Arnt2 (Aryl hydrocarbon receptor nuclear translocator 2) in Rattus norvegicus

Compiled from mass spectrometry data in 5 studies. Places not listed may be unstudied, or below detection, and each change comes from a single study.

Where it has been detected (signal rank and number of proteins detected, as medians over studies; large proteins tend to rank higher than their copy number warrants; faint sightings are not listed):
- cerebellar white matter  rank 1400 of 4900 (1 study)
- PC12 cells  rank 2700 of 3900 (1 study)
- hippocampus  rank 3700 of 6700 (2 studies, 1600 to 5800)

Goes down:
- rat PC12 cells (total cell lysate); ATG5 knockout vs wild type: 2x (n=3)